Sus scrofa SNX18, Sorting nexin 18 [A0A286ZLS9]

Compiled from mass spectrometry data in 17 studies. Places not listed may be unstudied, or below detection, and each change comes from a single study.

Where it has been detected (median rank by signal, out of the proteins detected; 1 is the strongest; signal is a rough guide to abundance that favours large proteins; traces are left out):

- lung; no. 1200 of 4600 (1 study)
- glomerulus; no. 790 of 1400 (1 study)
- endometrium; no. 1800 of 5100 (1 study)
- lung lower lobe; no. 1500 of 3200 (1 study)
- lung upper lobe; no. 1500 of 2900 (1 study)
- proximal colon; no. 1800 of 3500 (1 study)
- cecum; no. 1900 of 3500 (1 study)
- liver; no. 2300 of 5600 (1 study)
- kidney; no. 1800 of 3300 (1 study)
- pancreas; no. 2600 of 6500 (2 studies, 2300 to 2900)
- pancreatic ductal organoids; no. 3000 of 8300 (1 study)
- airway leukocytes; no. 1700 of 2400 (1 study)
- lung; no. 2200 of 4200 (2 studies, 1600 to 2700)
- left ventricle; no. 2400 of 5000 (1 study)
- right ventricle; no. 2500 of 5000 (1 study)
- right atrium; no. 2600 of 5200 (1 study)
- longissimus dorsi muscle; no. 2700 of 5100 (1 study)
- anterior pituitary cells; no. 3100 of 6400 (1 study)
- left atrium; no. 3000 of 5200 (1 study)
- caudate nucleus; no. 3300 of 5100 (1 study)
- pituitary gland; no. 3900 of 6400 (1 study)